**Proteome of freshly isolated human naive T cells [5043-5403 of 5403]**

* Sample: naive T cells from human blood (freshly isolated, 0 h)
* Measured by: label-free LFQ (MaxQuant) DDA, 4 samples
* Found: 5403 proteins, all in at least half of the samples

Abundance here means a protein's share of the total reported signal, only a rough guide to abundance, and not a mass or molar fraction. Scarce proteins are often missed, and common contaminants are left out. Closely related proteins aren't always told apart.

5043. XAF1 XIAP-associated factor 1	1.5 ppm
5044. SLC25A51 Mitochondrial nicotinamide adenine dinucleotide transporter SLC25A51	1.5 ppm
5045. ISYNA1 Inositol-3-phosphate synthase 1	1.5 ppm
5046. TUBA1C Tubulin alpha-1C chain	1.5 ppm
5047. CRELD1 Protein disulfide isomerase CRELD1	1.5 ppm
5048. ZNF174 Zinc finger protein 174	1.5 ppm
5049. TSC22D2 TSC22 domain family protein 2	1.5 ppm
5050. DDX28 Probable ATP-dependent RNA helicase DDX28	1.5 ppm
5051. ZFAND2B AN1-type zinc finger protein 2B	1.5 ppm
5052. HBD Hemoglobin subunit delta	1.5 ppm
5053. KLC2 Kinesin light chain 2	1.5 ppm
5054. PDF Peptide deformylase, mitochondrial	1.5 ppm
5055. ZNF217 Zinc finger protein 217	1.5 ppm
5056. GSTM1 Glutathione S-transferase Mu 1	1.5 ppm
5057. MTFMT Methionyl-tRNA formyltransferase, mitochondrial	1.4 ppm
5058. S100A9 Protein S100-A9	1.4 ppm
5059. REL Proto-oncogene c-Rel	1.4 ppm
5060. TIMM8B Mitochondrial import inner membrane translocase subunit Tim8 B	1.4 ppm
5061. ARL14EP ARL14 effector protein	1.4 ppm
5062. EPC1 Enhancer of polycomb homolog 1	1.4 ppm
5063. IGKV1-12/IGKV1D-12/IGKV1D-16/… Immunoglobulin kappa variable 1-12	1.4 ppm
5064. LUM Lumican	1.4 ppm
5065. NPM3 Nucleoplasmin-3	1.4 ppm
5066. HEATR3 HEAT repeat-containing protein 3	1.4 ppm
5067. CTBS Di-N-acetylchitobiase	1.4 ppm
5068. ANTXR2 Anthrax toxin receptor 2	1.4 ppm
5069. NKIRAS2 NF-kappa-B inhibitor-interacting Ras-like protein 2	1.4 ppm
5070. AKR1C3/AKR1C1 Aldo-keto reductase family 1 member C3	1.4 ppm
5071. GANC Neutral alpha-glucosidase C	1.4 ppm
5072. MED31 Mediator of RNA polymerase II transcription subunit 31	1.4 ppm
5073. ENPP4 Bis(5'-adenosyl)-triphosphatase ENPP4	1.4 ppm
5074. C1RL Complement C1r subcomponent-like protein	1.4 ppm
5075. DUSP1 Dual specificity protein phosphatase 1	1.4 ppm
5076. ARFIP2 Arfaptin-2	1.4 ppm
5077. RFXAP Regulatory factor X-associated protein	1.4 ppm
5078. FNTB Protein farnesyltransferase subunit beta	1.4 ppm
5079. MED25 Mediator of RNA polymerase II transcription subunit 25	1.4 ppm
5080. GIGYF1 GRB10-interacting GYF protein 1	1.4 ppm
5081. BRF1 Transcription factor IIIB 90 kDa subunit	1.4 ppm
5082. GABARAPL2 Gamma-aminobutyric acid receptor-associated protein-like 2	1.4 ppm
5083. TMEM68 DGAT1/2-independent enzyme synthesizing storage lipids	1.4 ppm
5084. POM121 Nuclear envelope pore membrane protein POM 121	1.4 ppm
5085. CETN3 Centrin-3	1.4 ppm
5086. PDE4DIP Myomegalin	1.4 ppm
5087. GNG8 Guanine nucleotide-binding protein G(I)/G(S)/G(O) subunit gamma-8	1.4 ppm
5088. VCPKMT Protein N-lysine methyltransferase METTL21D	1.4 ppm
5089. PF4V1 Platelet factor 4 variant	1.4 ppm
5090. RHOBTB2/RHOBTB1 Rho-related BTB domain-containing protein 2	1.4 ppm
5091. SINHCAF SIN3-HDAC complex-associated factor	1.4 ppm
5092. TRAV29DV5 T cell receptor alpha variable 29/delta variable 5	1.4 ppm
5093. NDUFB6 NADH dehydrogenase [ubiquinone] 1 beta subcomplex subunit 6	1.4 ppm
5094. AP3M2 AP-3 complex subunit mu-2	1.4 ppm
5095. PDK2 [Pyruvate dehydrogenase (acetyl-transferring)] kinase isozyme 2, mitochondrial	1.3 ppm
5096. COX11 Cytochrome c oxidase assembly protein COX11, mitochondrial	1.3 ppm
5097. RRN3 RNA polymerase I-specific transcription initiation factor RRN3	1.3 ppm
5098. TUBGCP6 Gamma-tubulin complex component 6	1.3 ppm
5099. UCKL1 Uridine-cytidine kinase-like 1	1.3 ppm
5100. ARHGAP5 Rho GTPase-activating protein 5	1.3 ppm
5101. IDS Iduronate 2-sulfatase	1.3 ppm
5102. IGF2 Insulin-like growth factor 2	1.3 ppm
5103. ALMS1 Centrosome-associated protein ALMS1	1.3 ppm
5104. PRKX/PRKY cAMP-dependent protein kinase catalytic subunit PRKX	1.3 ppm
5105. PPP4R1 Serine/threonine-protein phosphatase 4 regulatory subunit 1	1.3 ppm
5106. TCF12 Transcription factor 12	1.3 ppm
5107. ISCA1 Iron-sulfur cluster assembly 1 homolog, mitochondrial	1.3 ppm
5108. DMTN Dematin	1.3 ppm
5109. AP5M1 AP-5 complex subunit mu-1	1.3 ppm
5110. PARVB Beta-parvin	1.3 ppm
5111. ZNF524 Zinc finger protein 524	1.3 ppm
5112. RFT1 Man(5)GlcNAc(2)-PP-dolichol translocation protein RFT1	1.3 ppm
5113. ALG6 Dolichyl pyrophosphate Man9GlcNAc2 alpha-1,3-glucosyltransferase	1.3 ppm
5114. NEIL2 Endonuclease 8-like 2	1.3 ppm
5115. TRIAP1 TP53-regulated inhibitor of apoptosis 1	1.3 ppm
5116. FDX1 Adrenodoxin, mitochondrial	1.3 ppm
5117. NUDT15 Nucleotide triphosphate diphosphatase NUDT15	1.3 ppm
5118. E4F1 Transcription factor E4F1	1.3 ppm
5119. YEATS2 YEATS domain-containing protein 2	1.3 ppm
5120. SLC25A42 Mitochondrial coenzyme A transporter SLC25A42	1.3 ppm
5121. ZFP64 Zinc finger protein 64	1.3 ppm
5122. TJAP1 Tight junction-associated protein 1	1.3 ppm
5123. NUDT18 8-oxo-dGDP phosphatase NUDT18	1.3 ppm
5124. ARMH3 Armadillo-like helical domain-containing protein 3	1.3 ppm
5125. BRMS1L Breast cancer metastasis-suppressor 1-like protein	1.3 ppm
5126. RAB33A Ras-related protein Rab-33A	1.3 ppm
5127. GPLD1 Phosphatidylinositol-glycan-specific phospholipase D	1.3 ppm
5128. CENPA Histone H3-like centromeric protein A	1.3 ppm
5129. CTU2 Cytoplasmic tRNA 2-thiolation protein 2	1.3 ppm
5130. TMEM223 Transmembrane protein 223	1.3 ppm
5131. PHF12 PHD finger protein 12	1.3 ppm
5132. NBDY Negative regulator of P-body association	1.2 ppm
5133. RPP14 Ribonuclease P protein subunit p14	1.2 ppm
5134. CAMP Cathelicidin antimicrobial peptide	1.2 ppm
5135. LTV1 Protein LTV1 homolog	1.2 ppm
5136. ZMIZ2/ZMIZ1 Zinc finger MIZ domain-containing protein 2	1.2 ppm
5137. ELL3 RNA polymerase II elongation factor ELL3	1.2 ppm
5138. GIMAP6 GTPase IMAP family member 6	1.2 ppm
5139. CARS	1.2 ppm
5140. RAF1 RAF proto-oncogene serine/threonine-protein kinase	1.2 ppm
5141. PIGN GPI ethanolamine phosphate transferase 1	1.2 ppm
5142. SH3BGRL2 SH3 domain-binding glutamic acid-rich-like protein 2	1.2 ppm
5143. FBXO30 F-box only protein 30	1.2 ppm
5144. ITGA5 Integrin alpha-5	1.2 ppm
5145. NOP53 Ribosome biogenesis protein NOP53	1.2 ppm
5146. LRRC41 Leucine-rich repeat-containing protein 41	1.2 ppm
5147. ZFTRAF1 Zinc finger TRAF-type-containing protein 1	1.2 ppm
5148. ZNF609 Zinc finger protein 609	1.2 ppm
5149. IFRD2 Interferon-related developmental regulator 2	1.2 ppm
5150. CDK4 Cyclin-dependent kinase 4	1.2 ppm
5151. AGTPBP1 Cytosolic carboxypeptidase 1	1.2 ppm
5152. TFAP4 Transcription factor AP-4	1.2 ppm
5153. TNRC6C Trinucleotide repeat-containing gene 6C protein	1.1 ppm
5154. FOXK2 Forkhead box protein K2	1.1 ppm
5155. EBAG9 Receptor-binding cancer antigen expressed on SiSo cells	1.1 ppm
5156. LIG4 DNA ligase 4	1.1 ppm
5157. PAN3 PAN2-PAN3 deadenylation complex subunit PAN3	1.1 ppm
5158. LPGAT1 Acyl-CoA:lysophosphatidylglycerol acyltransferase 1	1.1 ppm
5159. NSMCE2 E3 SUMO-protein ligase NSE2	1.1 ppm
5160. WWP2 NEDD4-like E3 ubiquitin-protein ligase WWP2	1.1 ppm
5161. INO80C INO80 complex subunit C	1.1 ppm
5162. NFE2L2 Nuclear factor erythroid 2-related factor 2	1.1 ppm
5163. ATG2B Autophagy-related protein 2 homolog B	1.1 ppm
5164. WDSUB1 WD repeat, SAM and U-box domain-containing protein 1	1.1 ppm
5165. ARHGAP12 Rho GTPase-activating protein 12	1.1 ppm
5166. ZBTB2 Zinc finger and BTB domain-containing protein 2	1.1 ppm
5167. ELOVL5 Very long chain fatty acid elongase 5	1.1 ppm
5168. RNF181 E3 ubiquitin-protein ligase RNF181	1.1 ppm
5169. RTN3 Reticulon-3	1.1 ppm
5170. ARNT Aryl hydrocarbon receptor nuclear translocator	1.1 ppm
5171. KCTD18 BTB/POZ domain-containing protein KCTD18	1.1 ppm
5172. NOM1 Nucleolar MIF4G domain-containing protein 1	1.1 ppm
5173. HMGCS1 Hydroxymethylglutaryl-CoA synthase, cytoplasmic	1.1 ppm
5174. NTAN1 Protein N-terminal asparagine amidohydrolase	1.1 ppm
5175. TSC1 Hamartin	1.1 ppm
5176. PI4KB Phosphatidylinositol 4-kinase beta	1.1 ppm
5177. DIS3L DIS3-like exonuclease 1	1 ppm
5178. DLG3 Disks large homolog 3	1 ppm
5179. RNF14 E3 ubiquitin-protein ligase RNF14	1 ppm
5180. CEP68 Centrosomal protein of 68 kDa	1 ppm
5181. PISD Phosphatidylserine decarboxylase proenzyme, mitochondrial	1 ppm
5182. FTL Ferritin light chain	1 ppm
5183. PIP4P2 Type 2 phosphatidylinositol 4,5-bisphosphate 4-phosphatase	1 ppm
5184. ETV6 Transcription factor ETV6	1 ppm
5185. GFER FAD-linked sulfhydryl oxidase ALR	1 ppm
5186. IGLV1-40 Immunoglobulin lambda variable 1-40	1 ppm
5187. CSNK1D Casein kinase I isoform delta	1 ppm
5188. IFRD1 Interferon-related developmental regulator 1	1 ppm
5189. HAUS2 HAUS augmin-like complex subunit 2	1 ppm
5190. KMT2E Inactive histone-lysine N-methyltransferase 2E	1 ppm
5191. MCL1 Induced myeloid leukemia cell differentiation protein Mcl-1	1 ppm
5192. MUC16 Mucin-16	0.99 ppm
5193. ALG11 GDP-Man:Man(3)GlcNAc(2)-PP-Dol alpha-1,2-mannosyltransferase	0.99 ppm
5194. GPS2 G protein pathway suppressor 2	0.99 ppm
5195. GTF2H5 General transcription factor IIH subunit 5	0.98 ppm
5196. UBAP2 Ubiquitin-associated protein 2	0.97 ppm
5197. FAM210B Protein FAM210B, mitochondrial	0.97 ppm
5198. GALNT2 Polypeptide N-acetylgalactosaminyltransferase 2	0.97 ppm
5199. BCAP29 B-cell receptor-associated protein 29	0.97 ppm
5200. STX12 Syntaxin-12	0.96 ppm
5201. GEMIN6 Gem-associated protein 6	0.96 ppm
5202. TUT4 Terminal uridylyltransferase 4	0.96 ppm
5203. TGFBI Transforming growth factor-beta-induced protein ig-h3	0.96 ppm
5204. ZNF451 E3 SUMO-protein ligase ZNF451	0.96 ppm
5205. INO80B INO80 complex subunit B	0.95 ppm
5206. MYEF2 Myelin expression factor 2	0.95 ppm
5207. TADA3 Transcriptional adapter 3	0.95 ppm
5208. TOR1AIP2 Torsin-1A-interacting protein 2	0.95 ppm
5209. SCO2 Protein SCO2 homolog, mitochondrial	0.94 ppm
5210. RNF169 E3 ubiquitin-protein ligase RNF169	0.94 ppm
5211. TRIM27 Zinc finger protein RFP	0.93 ppm
5212. DHX33 ATP-dependent RNA helicase DHX33	0.93 ppm
5213. MAP2K5 Dual specificity mitogen-activated protein kinase kinase 5	0.92 ppm
5214. FTH1 Ferritin heavy chain	0.92 ppm
5215. CBX8 Chromobox protein homolog 8	0.92 ppm
5216. HVCN1 Voltage-gated hydrogen channel 1	0.91 ppm
5217. CASTOR1 Cytosolic arginine sensor for mTORC1 subunit 1	0.91 ppm
5218. FAM117B Protein FAM117B	0.9 ppm
5219. TLE4/TLE1 Transducin-like enhancer protein 4	0.9 ppm
5220. CNNM3 Metal transporter CNNM3	0.9 ppm
5221. UHMK1 Serine/threonine-protein kinase Kist	0.9 ppm
5222. HAUS1 HAUS augmin-like complex subunit 1	0.9 ppm
5223. KANK1 KN motif and ankyrin repeat domain-containing protein 1	0.89 ppm
5224. QRSL1 Glutamyl-tRNA(Gln) amidotransferase subunit A, mitochondrial	0.89 ppm
5225. IGLV3-25/IGLV3-27 Immunoglobulin lambda variable 3-25	0.89 ppm
5226. ANAPC10 Anaphase-promoting complex subunit 10	0.89 ppm
5227. PDCD2 Programmed cell death protein 2	0.89 ppm
5228. KATNB1 Katanin p80 WD40 repeat-containing subunit B1	0.88 ppm
5229. LIPT2 Octanoyl-[acyl-carrier-protein]:protein N-octanoyltransferase LIPT2, mitochondrial	0.87 ppm
5230. DEGS1 Sphingolipid delta(4)-desaturase DES1	0.87 ppm
5231. ZBTB1 Zinc finger and BTB domain-containing protein 1	0.87 ppm
5232. IGFALS Insulin-like growth factor-binding protein complex acid labile subunit	0.86 ppm
5233. AP4B1 AP-4 complex subunit beta-1	0.86 ppm
5234. SART3	0.85 ppm
5235. PRNP Major prion protein	0.85 ppm
5236. SLC25A10 Mitochondrial dicarboxylate carrier	0.84 ppm
5237. BCOR BCL-6 corepressor	0.84 ppm
5238. SERPINF1 Pigment epithelium-derived factor	0.84 ppm
5239. MICALL1 MICAL-like protein 1	0.83 ppm
5240. KXD1 KxDL motif-containing protein 1	0.83 ppm
5241. NEMP1 Nuclear envelope integral membrane protein 1	0.82 ppm
5242. RMND1 Required for meiotic nuclear division protein 1 homolog	0.82 ppm
5243. UBE2E2/UBE2E3 Ubiquitin-conjugating enzyme E2 E2	0.82 ppm
5244. ARFRP1 ADP-ribosylation factor-related protein 1	0.81 ppm
5245. IGHV1-18 Immunoglobulin heavy variable 1-18	0.81 ppm
5246. DMXL1 DmX-like protein 1	0.81 ppm
5247. GALNT1 Polypeptide N-acetylgalactosaminyltransferase 1	0.81 ppm
5248. SLAMF1 Signaling lymphocytic activation molecule	0.81 ppm
5249. PLEKHO1 Pleckstrin homology domain-containing family O member 1	0.81 ppm
5250. SSBP3 Single-stranded DNA-binding protein 3	0.8 ppm
5251. ABHD17A Alpha/beta hydrolase domain-containing protein 17A	0.8 ppm
5252. METTL15 12S rRNA N(4)-cytidine methyltransferase METTL15	0.79 ppm
5253. TP53BP2 Apoptosis-stimulating of p53 protein 2	0.79 ppm
5254. CD96 T-cell surface protein tactile	0.78 ppm
5255. SURF2 Surfeit locus protein 2	0.78 ppm
5256. PAK1 Serine/threonine-protein kinase PAK 1	0.77 ppm
5257. TOR1B Torsin-1B	0.77 ppm
5258. CALCOCO1 Calcium-binding and coiled-coil domain-containing protein 1	0.77 ppm
5259. ZNF581 Zinc finger protein 581	0.77 ppm
5260. PI16 Peptidase inhibitor 16	0.76 ppm
5261. KDM2B Lysine-specific demethylase 2B	0.76 ppm
5262. PNPLA8 Calcium-independent phospholipase A2-gamma	0.76 ppm
5263. SERGEF Secretion-regulating guanine nucleotide exchange factor	0.76 ppm
5264. GK/GK3 Glycerol kinase	0.75 ppm
5265. SMG7 Nonsense-mediated mRNA decay factor SMG7	0.75 ppm
5266. GLA Alpha-galactosidase A	0.75 ppm
5267. CRY2 Cryptochrome-2	0.75 ppm
5268. BRD9 Bromodomain-containing protein 9	0.75 ppm
5269. CYB5R4 Cytochrome b5 reductase 4	0.74 ppm
5270. SELENOK Selenoprotein K	0.74 ppm
5271. VMA22 Vacuolar ATPase assembly protein VMA22	0.74 ppm
5272. IPO13 Importin-13	0.72 ppm
5273. IFIH1 Interferon-induced helicase C domain-containing protein 1	0.72 ppm
5274. CCSAP Centriole, cilia and spindle-associated protein	0.72 ppm
5275. UBL3 Ubiquitin-like protein 3	0.71 ppm
5276. GPN3 GPN-loop GTPase 3	0.71 ppm
5277. PYROXD1 Pyridine nucleotide-disulfide oxidoreductase domain-containing protein 1	0.71 ppm
5278. PGM3 Phosphoacetylglucosamine mutase	0.71 ppm
5279. ARK2N Protein ARK2N	0.71 ppm
5280. TOMM6 Mitochondrial import receptor subunit TOM6 homolog	0.7 ppm
5281. ZNRF2 E3 ubiquitin-protein ligase ZNRF2	0.7 ppm
5282. RPP25L Ribonuclease P protein subunit p25-like protein	0.7 ppm
5283. FBXO28 F-box only protein 28	0.69 ppm
5284. MAPK8 Mitogen-activated protein kinase 8	0.68 ppm
5285. ANKRD13D Ankyrin repeat domain-containing protein 13D	0.68 ppm
5286. COA1 Cytochrome c oxidase assembly factor 1 homolog	0.68 ppm
5287. PCGF5 Polycomb group RING finger protein 5	0.67 ppm
5288. ZNF773/ZNF419/ZNF154/… Zinc finger protein 773	0.67 ppm
5289. NAA30 N-alpha-acetyltransferase 30	0.67 ppm
5290. TMEM35B Transmembrane protein 35B	0.66 ppm
5291. DGCR8 Microprocessor complex subunit DGCR8	0.66 ppm
5292. MRTFA Myocardin-related transcription factor A	0.66 ppm
5293. HPSE Heparanase	0.65 ppm
5294. AVEN Cell death regulator Aven	0.65 ppm
5295. TMEM177 Transmembrane protein 177	0.65 ppm
5296. HAUS8 HAUS augmin-like complex subunit 8	0.65 ppm
5297. ZNF264 Zinc finger protein 264	0.65 ppm
5298. DPH1 2-(3-amino-3-carboxypropyl)histidine synthase subunit 1	0.64 ppm
5299. TTC39B Tetratricopeptide repeat protein 39B	0.64 ppm
5300. AKAP10 A-kinase anchor protein 10, mitochondrial	0.64 ppm
5301. APOBR Apolipoprotein B receptor	0.64 ppm
5302. CTU1 Cytoplasmic tRNA 2-thiolation protein 1	0.63 ppm
5303. TMEM120A Transmembrane protein 120A	0.63 ppm
5304. IGHV5-51 Immunoglobulin heavy variable 5-51	0.63 ppm
5305. ERGIC3 Endoplasmic reticulum-Golgi intermediate compartment protein 3	0.63 ppm
5306. CDKAL1 Threonylcarbamoyladenosine tRNA methylthiotransferase	0.63 ppm
5307. EMP3 Epithelial membrane protein 3	0.63 ppm
5308. PRKCI Protein kinase C iota type	0.63 ppm
5309. TGOLN2 Trans-Golgi network integral membrane protein 2	0.62 ppm
5310. ZBP1 Z-DNA-binding protein 1	0.62 ppm
5311. FRMD8 FERM domain-containing protein 8	0.61 ppm
5312. KCTD5 Potassium channel tetramerization domain containing 5	0.61 ppm
5313. FBXL20 F-box/LRR-repeat protein 20	0.6 ppm
5314. MGME1 Mitochondrial genome maintenance exonuclease 1	0.6 ppm
5315. SEL1L Protein sel-1 homolog 1	0.59 ppm
5316. TSEN2 tRNA-splicing endonuclease subunit Sen2	0.59 ppm
5317. TBCEL Tubulin-specific chaperone cofactor E-like protein	0.59 ppm
5318. PEX16 Peroxisomal membrane protein PEX16	0.58 ppm
5319. PPFIA1 Liprin-alpha-1	0.58 ppm
5320. ZKSCAN1 Zinc finger protein with KRAB and SCAN domains 1	0.58 ppm
5321. ZNF593 Zinc finger protein 593	0.58 ppm
5322. MALSU1 Mitochondrial assembly of ribosomal large subunit protein 1	0.57 ppm
5323. PROC Vitamin K-dependent protein C	0.57 ppm
5324. CHM Rab proteins geranylgeranyltransferase component A 1	0.57 ppm
5325. NAA80 N-alpha-acetyltransferase 80	0.57 ppm
5326. PKN2 Serine/threonine-protein kinase N2	0.56 ppm
5327. RAD9A Cell cycle checkpoint control protein RAD9A	0.56 ppm
5328. NSMAF Protein FAN	0.55 ppm
5329. RRAS2 Ras-related protein R-Ras2	0.55 ppm
5330. PAPOLG Poly(A) polymerase gamma	0.55 ppm
5331. TRBV5-1 T cell receptor beta variable 5-1	0.55 ppm
5332. FAM136A Protein FAM136A	0.55 ppm
5333. IL2RG Cytokine receptor common subunit gamma	0.54 ppm
5334. RBM23 Probable RNA-binding protein 23	0.54 ppm
5335. SH2D2A SH2 domain-containing protein 2A	0.54 ppm
5336. CAMLG Guided entry of tail-anchored proteins factor CAMLG	0.54 ppm
5337. GNA11 Guanine nucleotide-binding protein subunit alpha-11	0.53 ppm
5338. STIM2 Stromal interaction molecule 2	0.53 ppm
5339. SLC35E1 Solute carrier family 35 member E1	0.52 ppm
5340. HPS6 BLOC-2 complex member HPS6	0.52 ppm
5341. RINL Ras and Rab interactor-like protein	0.52 ppm
5342. TNFRSF1B Tumor necrosis factor receptor superfamily member 1B	0.52 ppm
5343. MED17 Mediator of RNA polymerase II transcription subunit 17	0.52 ppm
5344. B3GAT3 Galactosylgalactosylxylosylprotein 3-beta-glucuronosyltransferase 3	0.51 ppm
5345. DBN1 Drebrin	0.51 ppm
5346. CUX1 Homeobox protein cut-like 1	0.5 ppm
5347. HACE1 E3 ubiquitin-protein ligase HACE1	0.5 ppm
5348. PREPL Prolyl endopeptidase-like	0.5 ppm
5349. SMG5 Nonsense-mediated mRNA decay factor SMG5	0.48 ppm
5350. DGKE Diacylglycerol kinase epsilon	0.48 ppm
5351. EPHB6 Ephrin type-B receptor 6	0.47 ppm
5352. PHF20 PHD finger protein 20	0.47 ppm
5353. ITM2A Integral membrane protein 2A	0.47 ppm
5354. MCUB Calcium uniporter regulatory subunit MCUb, mitochondrial	0.45 ppm
5355. TPRG1L Tumor protein p63-regulated gene 1-like protein	0.45 ppm
5356. RAB33B Ras-related protein Rab-33B	0.45 ppm
5357. ETV3 ETS translocation variant 3	0.45 ppm
5358. FGA Fibrinogen alpha chain	0.44 ppm
5359. USP22 Ubiquitin carboxyl-terminal hydrolase 22	0.44 ppm
5360. KDM6A Lysine-specific demethylase 6A	0.43 ppm
5361. FOXN3/FOXN2 Forkhead box protein N3	0.42 ppm
5362. PRDM2 PR domain zinc finger protein 2	0.42 ppm
5363. FAM78A Protein FAM78A	0.41 ppm
5364. C17orf75 Protein Njmu-R1	0.41 ppm
5365. CLN5 Bis(monoacylglycero)phosphate synthase CLN5	0.41 ppm
5366. RNPC3 RNA-binding region-containing protein 3	0.41 ppm
5367. TRAV8-3 T cell receptor alpha variable 8-3	0.4 ppm
5368. CORO1C Coronin-1C	0.4 ppm
5369. ARHGAP18 Rho GTPase-activating protein 18	0.39 ppm
5370. POLM DNA-directed DNA/RNA polymerase mu	0.39 ppm
5371. TAGAP T-cell activation Rho GTPase-activating protein	0.38 ppm
5372. SNTB2 Beta-2-syntrophin	0.37 ppm
5373. ANKRD11 Ankyrin repeat domain-containing protein 11	0.37 ppm
5374. FAM111A Serine protease FAM111A	0.37 ppm
5375. SGSH N-sulphoglucosamine sulphohydrolase	0.35 ppm
5376. CCDC28A Coiled-coil domain-containing protein 28A	0.35 ppm
5377. FOXRED1 FAD-dependent oxidoreductase domain-containing protein 1	0.34 ppm
5378. CEMIP2 Cell surface hyaluronidase CEMIP2	0.34 ppm
5379. TAPT1 Transmembrane anterior posterior transformation protein 1 homolog	0.33 ppm
5380. R3HCC1L Coiled-coil domain-containing protein R3HCC1L	0.33 ppm
5381. ZNF131 Zinc finger protein 131	0.33 ppm
5382. IGLV3-19 Immunoglobulin lambda variable 3-19	0.33 ppm
5383. SEC22A Vesicle-trafficking protein SEC22a	0.32 ppm
5384. ZNF654 Zinc finger protein 654	0.32 ppm
5385. S100A8 Protein S100-A8	0.3 ppm
5386. TBC1D2 TBC1 domain family member 2A	0.3 ppm
5387. ERGIC2 Endoplasmic reticulum-Golgi intermediate compartment protein 2	0.28 ppm
5388. VCF1 Protein VCF1	0.28 ppm
5389. RNF5 E3 ubiquitin-protein ligase RNF5	0.28 ppm
5390. AKAP1 A-kinase anchor protein 1, mitochondrial	0.26 ppm
5391. TAFAZZIN Tafazzin	0.25 ppm
5392. MLX Max-like protein X	0.24 ppm
5393. ZNF319 Zinc finger protein 319	0.24 ppm
5394. FGB Fibrinogen beta chain	0.23 ppm
5395. SUMO3 Small ubiquitin-related modifier 3	0.18 ppm
5396. XPNPEP3 Xaa-Pro aminopeptidase 3	0.18 ppm
5397. PDLIM1 PDZ and LIM domain protein 1	0.17 ppm
5398. ARID5A AT-rich interactive domain-containing protein 5A	0.16 ppm
5399. DUSP14 Dual specificity protein phosphatase 14	0.14 ppm
5400. DMBT1 Scavenger receptor cysteine-rich domain-containing protein DMBT1	0.13 ppm
5401. ABCB10 ATP-binding cassette sub-family B member 10, mitochondrial	0.12 ppm
5402. HRAS GTPase HRas	0.035 ppm
5403. KRT87P Putative keratin-87 protein	0.029 ppm